**Small ribosomal subunit protein uS19c (rps19), Glycine max**

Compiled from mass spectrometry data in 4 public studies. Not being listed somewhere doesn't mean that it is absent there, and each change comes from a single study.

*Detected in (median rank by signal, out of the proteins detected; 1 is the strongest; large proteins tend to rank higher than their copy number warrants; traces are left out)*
  leaf: #800 of 4500 (2 studies, 660 to 950)
  seed: #1200 of 3500 (1 study)
  root: #2800 of 5500 (1 study)